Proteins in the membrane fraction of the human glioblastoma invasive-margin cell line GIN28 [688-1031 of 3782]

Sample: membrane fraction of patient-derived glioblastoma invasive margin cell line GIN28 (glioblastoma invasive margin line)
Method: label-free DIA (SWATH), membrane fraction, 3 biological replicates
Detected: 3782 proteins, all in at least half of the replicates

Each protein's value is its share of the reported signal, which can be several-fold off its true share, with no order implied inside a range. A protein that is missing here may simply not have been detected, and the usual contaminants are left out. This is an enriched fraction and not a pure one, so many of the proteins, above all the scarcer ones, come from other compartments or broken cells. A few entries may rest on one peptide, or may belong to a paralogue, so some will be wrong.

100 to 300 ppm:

| symbol | accession | known location |
| --- | --- | --- |
| AARS1 | P49588 | cytoplasm and nucleus |
| ABCB7 | O75027 | mitochondrion |
| ABCF2 | Q9UG63 |  |
| ACAD8 | Q9UKU7 | mitochondrion |
| ACAD9 | Q9H845 | mitochondrion |
| ACO2 | Q99798 | mitochondrion |
| ACOT13 | Q9NPJ3 | cytoplasm and cytosol |
| ACOT7 | O00154 | cytoplasm and cytosol |
| ACOT9 | Q9Y305 | mitochondrion |
| ACP2 | P11117 | lysosome |
| ACSL1 | P33121 | mitochondrion and peroxisome |
| ACSL3 | O95573 | mitochondrion and peroxisome |
| ACSL4 | O60488 | mitochondrion and peroxisome |
| ADPGK | Q9BRR6 | secreted |
| AGK | Q53H12 | mitochondrion |
| AGO2 | Q9UKV8 | cytoplasm and p-body |
| AIFM1 | O95831 | mitochondrion and cytoplasm |
| AIMP1 | Q12904 | nucleus and cytoplasm |
| AK1 | P00568 | cytoplasm |
| AK3 | Q9UIJ7 | mitochondrion |
| ALDH1B1 | P30837 | mitochondrion |
| ALDH1L2 | Q3SY69 | mitochondrion |
| ALDH9A1 | P49189 | cytoplasm and cytosol |
| ALG10/ALG10B | Q5BKT4 | endoplasmic reticulum |
| ALYREF | Q86V81 | nucleus and cytoplasm |
| AMPD2 | Q01433 |  |
| ANO10 | Q9NW15 | cell membrane |
| AP2B1 | P63010 | cell membrane and membrane |
| APEX1 | P27695 | nucleus and nucleolus |
| ARHGAP1 | Q07960 | cytoplasm |
| ASAH1 | Q13510 | lysosome and secreted |
| ATL3 | Q6DD88 | endoplasmic reticulum |
| ATP2B1 | P20020 | cell membrane and basolateral cell membrane |
| ATP5F1D | P30049 | mitochondrion |
| ATP5F1E/ATP5F1EP2 | P56381 | mitochondrion |
| ATP5MC1/ATP5MC3/ATP5MC2 | P05496 | mitochondrion |
| ATP5ME | P56385 | mitochondrion |
| ATP5MJ | P56378 | mitochondrion |
| ATP5PD | O75947 | mitochondrion |
| ATP6V0C | P27449 | cytoplasmic vesicle and clathrin-coated vesicle membrane |
| ATP6V1A | P38606 | cytoplasm and cytosol |
| ATP6V1E1 | P36543 | apical cell membrane and cytoplasmic vesicle |
| BAIAP2 | Q9UQB8 | cytoplasm and membrane |
| BCAT1 | P54687 | cytoplasm |
| BPNT2 | Q9NX62 | Golgi |
| BTF3 | P20290 | cytoplasm and nucleus |
| C4A | P0C0L4 | secreted and synapse |
| CADM1 | Q9BY67 | cell membrane and synapse |
| CALD1 | Q05682 | cytoplasm and cytoskeleton |
| CAPNS1 | P04632 | cytoplasm and cell membrane |
| CARS2 | Q9HA77 | mitochondrion |
| CCDC47 | Q96A33 | endoplasmic reticulum and rough endoplasmic reticulum membrane |
| CCDC71 | Q8IV32 |  |
| CD70 | P32970 | cell membrane |
| CD81 | P60033 | cell membrane and basolateral cell membrane |
| CDC37 | Q16543 | cytoplasm |
| CEPT1 | Q9Y6K0 | endoplasmic reticulum and nucleus |
| CFL2 | Q9Y281 | nucleus and cytoplasm |
| CIRBP | Q14011 | nucleus and nucleoplasm |
| CISD2 | Q8N5K1 | endoplasmic reticulum and mitochondrion |
| CLINT1 | Q14677 | cytoplasm and perinuclear region |
| CLMP | Q9H6B4 | cell junction and tight junction |
| CMPK1 | P30085 | nucleus and cytoplasm |
| CNN2 | Q99439 |  |
| CNP | P09543 | membrane and melanosome |
| CNPY2 | Q9Y2B0 | endoplasmic reticulum |
| COL5A1 | P20908 | secreted and extracellular space |
| COPB1 | P53618 | cytoplasm and Golgi |
| COPB2 | P35606 | cytoplasm and cytosol |
| COX6B1 | P14854 | mitochondrion |
| CRYZ | Q08257 | cytoplasm |
| CSDE1 | O75534 | cytoplasm and stress granule |
| CYB5B | O43169 | mitochondrion |
| DAG1 | Q14118 | secreted and extracellular space |
| DDX17 | Q92841 | nucleus and nucleolus |
| DDX21 | Q9NR30 | nucleus and nucleolus |
| DDX39B | Q13838 | nucleus and cytoplasm |
| DDX3X | O00571 | cell membrane and nucleus |
| DDX6 | P26196 | cytoplasm and p-body |
| DERL1 | Q9BUN8 | endoplasmic reticulum |
| DHX9 | Q08211 | nucleus and nucleoplasm |
| DNAJA1 | P31689 | membrane and cytoplasm |
| DNAJB11 | Q9UBS4 | endoplasmic reticulum |
| DNAJC3 | Q13217 | endoplasmic reticulum |
| DNM2 | P50570 | cytoplasm and cytoskeleton |
| DST | Q03001 | cytoplasm and cytoskeleton |
| DYNC1H1 | Q14204 | cytoplasm and cytoskeleton |
| DYNC1I2 | Q13409 | cytoplasm and cytoskeleton |
| EBP | Q15125 | endoplasmic reticulum and nucleus |
| ECI2 | O75521 | mitochondrion and peroxisome |
| EDF1 | O60869 | cytoplasm and nucleus |
| EEA1 | Q15075 | cytoplasm and early endosome membrane |
| EHD1 | Q9H4M9 | recycling endosome membrane and early endosome membrane |
| EIF1B/EIF1 | O60739 |  |
| EIF2S2 | P20042 | cytoplasm and cytosol |
| EIF3A | Q14152 | cytoplasm |
| EIF3C | Q99613 | cytoplasm |
| EIF3D | O15371 | cytoplasm |
| EIF3E | P60228 | cytoplasm and nucleus |
| EIF3F | O00303 | cytoplasm |
| EIF3G | O75821 | cytoplasm and nucleus |
| EIF3I | Q13347 | cytoplasm |
| EIF4B | P23588 |  |
| EIF4E | P06730 | cytoplasm and p-body |
| EIF4G2 | P78344 |  |
| EIF4H | Q15056 | cytoplasm and perinuclear region |
| ELOC | Q15369 | nucleus |
| EMP3 | P54852 | membrane |
| EPHB2 | P29323 | cell membrane and cell projection |
| EPRS1 | P07814 | cytoplasm and cytosol |
| ERAL1 | O75616 | mitochondrion |
| ERP44 | Q9BS26 | endoplasmic reticulum |
| EWSR1 | Q01844 | nucleus and cytoplasm |
| FAF2 | Q96CS3 | cytoplasm and lipid droplet |
| FAM3C | Q92520 | secreted and cytoplasmic vesicle |
| FAM98A | Q8NCA5 |  |
| FAT4 | Q6V0I7 | membrane |
| FDPS | P14324 | cytoplasm |
| FIS1 | Q9Y3D6 | mitochondrion and peroxisome |
| FKBP1A | P62942 | cytoplasm and cytosol |
| FKBP9 | O95302 | endoplasmic reticulum |
| FLOT1 | O75955 | cell membrane and endosome |
| FSCN1 | Q16658 | cytoplasm and cytosol |
| FUBP3 | Q96I24 | nucleus |
| GAA | P10253 | lysosome |
| GALNT2 | Q10471 | Golgi and secreted |
| GALNT7 | Q86SF2 | Golgi |
| GBE1 | Q04446 |  |
| GJA1 | P17302 | cell membrane and cell junction |
| GLG1 | Q92896 | Golgi and cytoplasm |
| GLIPR2 | Q9H4G4 | Golgi |
| GNA13 | Q14344 | cell membrane and melanosome |
| GSTO1 | P78417 | cytoplasm and cytosol |
| HADH | Q16836 | mitochondrion |
| HEXA | P06865 | lysosome |
| HEXB | P07686 | lysosome and cytoplasmic vesicle |
| HLA-C | P10321 | cell membrane and endoplasmic reticulum |
| HMGB2 | P26583 | nucleus and chromosome |
| HP1BP3 | Q5SSJ5 | nucleus and chromosome |
| HRAS | P01112 | cell membrane and Golgi |
| HSPA4 | P34932 | cytoplasm |
| HSPH1 | Q92598 | cytoplasm |
| IARS1 | P41252 | cytoplasm and cytosol |
| IPO5 | O00410 | cytoplasm and nucleus |
| IPO7 | O95373 | cytoplasm and nucleus |
| ITGAV | P06756 | cell membrane and cell junction |
| KCNN4 | O15554 | cell membrane and cell projection |
| KDELR3 | O43731 | endoplasmic reticulum and Golgi |
| KRT7 | P08729 | cytoplasm |
| KTN1 | Q86UP2 | endoplasmic reticulum |
| LAMTOR1 | Q6IAA8 | lysosome and late endosome membrane |
| LAP3 | P28838 | cytoplasm |
| LIN7C | Q9NUP9 | cell membrane and basolateral cell membrane |
| LMF2 | Q9BU23 | endoplasmic reticulum |
| LONP1 | P36776 | mitochondrion |
| LOXL2 | Q9Y4K0 | secreted and extracellular space |
| LRPAP1 | P30533 | rough endoplasmic reticulum lumen and endoplasmic reticulum |
| LRRC47 | Q8N1G4 |  |
| LSS | P48449 | endoplasmic reticulum |
| LTA4H | P09960 | cytoplasm |
| MAGED2 | Q9UNF1 |  |
| MBNL2/MBNL1 | Q5VZF2 | nucleus and cytoplasm |
| MEST | Q5EB52 | endoplasmic reticulum |
| MET | P08581 | membrane and secreted |
| MICAL2 | O94851 | nucleus and cytoplasm |
| MLEC | Q14165 | endoplasmic reticulum |
| MOV10 | Q9HCE1 | cytoplasm and p-body |
| MRC2 | Q9UBG0 | membrane |
| MRPL15 | Q9P015 | mitochondrion |
| MRPL17 | Q9NRX2 | mitochondrion |
| MRPS12 | O15235 | mitochondrion |
| MRPS23 | Q9Y3D9 | mitochondrion |
| MTDH | Q86UE4 | endoplasmic reticulum and nucleus |
| MYLK | Q15746 | cytoplasm and cell projection |
| NAGK | Q9UJ70 |  |
| NAP1L4 | Q99733 | nucleus and cytoplasm |
| NCAPG | Q9BPX3 | nucleus and cytoplasm |
| NDRG1 | Q92597 | cytoplasm and cytosol |
| NDUFA10 | O95299 | mitochondrion |
| NDUFA12 | Q9UI09 | mitochondrion |
| NDUFA13 | Q9P0J0 | mitochondrion and nucleus |
| NDUFB5 | O43674 | mitochondrion |
| NDUFS1 | P28331 | mitochondrion |
| NDUFS2 | O75306 | mitochondrion |
| NDUFS4 | O43181 | mitochondrion |
| NDUFV1 | P49821 | mitochondrion |
| NDUFV2 | P19404 | mitochondrion |
| NECTIN2 | Q92692 | cell membrane |
| NIBAN2 | Q96TA1 | cytoplasm and cytosol |
| NIPSNAP1 | Q9BPW8 | mitochondrion |
| NIPSNAP2 | O75323 | mitochondrion |
| NIPSNAP3A | Q9UFN0 | cytoplasm and cytosol |
| NMI | Q13287 | cytoplasm and nucleus |
| NNT | Q13423 | mitochondrion |
| NOMO1 | Q15155 | endoplasmic reticulum |
| NOTCH2 | Q04721 | cell membrane and nucleus |
| NPEPPS | P55786 | cytoplasm and cytosol |
| NQO1 | P15559 | cytoplasm and cytosol |
| NRAS | P01111 | cell membrane and Golgi |
| NSDHL | Q15738 | endoplasmic reticulum and lipid droplet |
| NSUN4 | Q96CB9 | mitochondrion |
| NT5DC2 | Q9H857 | cytoplasm |
| NUDC | Q9Y266 | cytoplasm and cytoskeleton |
| OCIAD1 | Q9NX40 | endosome |
| OGDH | Q02218 | mitochondrion and nucleus |
| OLA1 | Q9NTK5 | cytoplasm and nucleus |
| OPA1 | O60313 | mitochondrion |
| OXCT1 | P55809 | mitochondrion |
| PAFAH1B1 | P43034 | cytoplasm and cytoskeleton |
| PAICS | P22234 |  |
| PALLD | Q8WX93 | cytoplasm and cytoskeleton |
| PCMT1 | P22061 | cytoplasm and cytosol |
| PCYOX1 | Q9UHG3 | lysosome |
| PDAP1 | Q13442 |  |
| PDCD6IP | Q8WUM4 | cytoplasm and cytosol |
| PDGFRB | P09619 | cell membrane and cytoplasmic vesicle |
| PDLIM1 | O00151 | cytoplasm and cytoskeleton |
| PDLIM7 | Q9NR12 | cytoplasm and cytoskeleton |
| PFN2 | P35080 | cytoplasm and cytoskeleton |
| PGAM5 | Q96HS1 | mitochondrion |
| PGLS | O95336 | cytoplasm |
| PICALM | Q13492 | cell membrane and membrane |
| PLGRKT | Q9HBL7 | cell membrane |
| PLIN3 | O60664 | lipid droplet and endosome membrane |
| PLPP1 | O14494 | cell membrane and apical cell membrane |
| POR | P16435 | endoplasmic reticulum |
| PPA1 | Q15181 | cytoplasm |
| PPP2CB | P62714 | cytoplasm and nucleus |
| PPP2R1A | P30153 | cytoplasm and nucleus |
| PRKACB | P22694 | cytoplasm and cell membrane |
| PRKAR1A | P10644 | cell membrane |
| PRPF19 | Q9UMS4 | nucleus and nucleoplasm |
| PSMA3 | P25788 | cytoplasm and nucleus |
| PSMA5 | P28066 | cytoplasm and nucleus |
| PSMA6 | P60900 | cytoplasm and nucleus |
| PSMB1 | P20618 | cytoplasm and nucleus |
| PSMB2 | P49721 | cytoplasm and nucleus |
| PSMB3 | P49720 | cytoplasm and nucleus |
| PSMB4 | P28070 | cytoplasm and nucleus |
| PSMB6 | P28072 | cytoplasm and nucleus |
| PSMC2 | P35998 | cytoplasm |
| PSMD1 | Q99460 |  |
| PSMD11 | O00231 | nucleus and cytoplasm |
| PSMD12 | O00232 |  |
| PSME1 | Q06323 |  |
| PYCR2 | Q96C36 | cytoplasm and mitochondrion |
| PYGB | P11216 |  |
| RAB18 | Q9NP72 | endoplasmic reticulum and Golgi |
| RAB21 | Q9UL25 | endoplasmic reticulum and Golgi |
| RAB32 | Q13637 | mitochondrion and cytoplasmic vesicle |
| RAB5A | P20339 | cell membrane and early endosome membrane |
| RAB8A | P61006 | cell membrane and Golgi |
| RAC2 | P15153 | cytoplasm |
| RANBP1 | P43487 |  |
| RAP1B | P61224 | cell membrane and cytoplasm |
| RBBP7 | Q16576 | nucleus |
| RBM3 | P98179 | nucleus and cytoplasm |
| RDH11 | Q8TC12 | endoplasmic reticulum |
| RDX | P35241 | cell membrane and cytoplasm |
| RFTN1 | Q14699 | cell membrane and cytoplasm |
| RHOG | P84095 | cell membrane |
| RMDN3 | Q96TC7 | mitochondrion and cytoplasm |
| RNPEP | Q9H4A4 | secreted |
| ROMO1 | P60602 | mitochondrion |
| RPL36AL | Q969Q0 | cytoplasm |
| RPLP2 | P05387 |  |
| RRM1 | P23921 | cytoplasm |
| RSL1D1 | O76021 | nucleus and nucleolus |
| RUVBL2 | Q9Y230 | nucleus and nucleoplasm |
| SACM1L | Q9NTJ5 | endoplasmic reticulum and Golgi |
| SAMM50 | Q9Y512 | mitochondrion and cytoplasm |
| SAR1A | Q9NR31 | endoplasmic reticulum and Golgi |
| SBDS | Q9Y3A5 | cytoplasm and nucleus |
| SCFD1 | Q8WVM8 | cytoplasm and endoplasmic reticulum |
| SEC24D | O94855 | cytoplasmic vesicle and copii-coated vesicle membrane |
| SEC63 | Q9UGP8 | endoplasmic reticulum |
| SERPINE1 | P05121 | secreted |
| SKIC3 | Q6PGP7 | cytoplasm and nucleus |
| SLC25A1 | P53007 | mitochondrion |
| SLC25A10 | Q9UBX3 | mitochondrion |
| SLC25A20 | O43772 | mitochondrion |
| SLC25A22 | Q9H936 | mitochondrion |
| SLC35B2 | Q8TB61 | Golgi |
| SLIRP | Q9GZT3 | mitochondrion and nucleus |
| SMS | P52788 |  |
| SNRPE | P62304 | cytoplasm and cytosol |
| SNX12 | Q9UMY4 | membrane |
| SNX4 | O95219 | early endosome membrane |
| SPARC | P09486 | secreted and extracellular space |
| SPCS2 | Q15005 | endoplasmic reticulum |
| SPCS3 | P61009 | endoplasmic reticulum |
| SPTAN1 | Q13813 | cytoplasm and cytoskeleton |
| SRI | P30626 | cytoplasm and sarcoplasmic reticulum membrane |
| SRM | P19623 |  |
| SRP14 | P37108 | cytoplasm |
| SRP9 | P49458 | cytoplasm |
| SRPRA | P08240 | endoplasmic reticulum |
| SSB | P05455 | nucleus |
| SSR3 | Q9UNL2 | endoplasmic reticulum |
| STOML2 | Q9UJZ1 | cell membrane and mitochondrion |
| STT3B | Q8TCJ2 | endoplasmic reticulum |
| STX5 | Q13190 | endoplasmic reticulum and Golgi |
| STXBP3 | O00186 | cytoplasm and cytosol |
| TAGLN | Q01995 | cytoplasm |
| TIMM23 | O14925 | mitochondrion |
| TIMM44 | O43615 | mitochondrion |
| TIMM50 | Q3ZCQ8 | mitochondrion and nucleus |
| TM9SF1 | O15321 | lysosome and cytoplasmic vesicle |
| TM9SF3 | Q9HD45 | membrane |
| TMA7 | Q9Y2S6 |  |
| TMCO1 | Q9UM00 | endoplasmic reticulum and Golgi |
| TMED2 | Q15363 | cytoplasmic vesicle membrane and cytoplasmic vesicle |
| TNPO1 | Q92973 | cytoplasm and nucleus |
| TOMM20 | Q15388 | mitochondrion |
| TOP1 | P11387 | nucleus and nucleolus |
| TP53I11 | O14683 | membrane |
| TPD52L2 | O43399 |  |
| TPM1 | P09493 | cytoplasm and cytoskeleton |
| TRAM1 | Q15629 | endoplasmic reticulum |
| TSFM | P43897 | mitochondrion |
| TSPO | P30536 | mitochondrion |
| TWF2 | Q6IBS0 | cytoplasm and cytoskeleton |
| TXLNA | P40222 |  |
| TXNDC17 | Q9BRA2 | cytoplasm |
| U2AF1 | Q01081 | nucleus |
| U2AF2 | P26368 | nucleus |
| UBA6 | A0AVT1 |  |
| UBE2H | P62256 |  |
| UBE2L3 | P68036 | nucleus and cytoplasm |
| UBE2N | P61088 | nucleus and cytoplasm |
| UGDH | O60701 |  |
| UPF1 | Q92900 | cytoplasm and p-body |
| UQCRFS1 | P47985 | mitochondrion |
| VAMP3 | Q15836 | early endosome membrane and recycling endosome membrane |
| VAPB | O95292 | endoplasmic reticulum |
| VASN | Q6EMK4 | membrane and secreted |
| VPS13C | Q709C8 | mitochondrion and lipid droplet |
| VPS29 | Q9UBQ0 | cytoplasm and membrane |
| VPS35 | Q96QK1 | cytoplasm and membrane |
| WARS1 | P23381 | cytoplasm |
| YES1 | P07947 | cell membrane and cytoplasm |
| YME1L1 | Q96TA2 | mitochondrion |
| YTHDF2 | Q9Y5A9 | cytoplasm and cytosol |
| ZFPL1 | O95159 | Golgi |